nlp-47 (Neuropeptide-Like Protein) in Caenorhabditis elegans [O76722]

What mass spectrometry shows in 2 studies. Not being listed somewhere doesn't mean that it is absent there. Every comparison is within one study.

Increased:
- day 5 vs day 1 of adulthood, wild type, in whole adult C. elegans worms: 2.4-fold (n=4)
- day 15 vs day 1 of adulthood, wild type, in whole adult C. elegans worms: 3.6-fold (n=4)

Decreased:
- adult day 12 vs adult day 2, both control RNAi, in whole adult Caenorhabditis elegans worms fed E. coli HT115: 1.8-fold (n=5)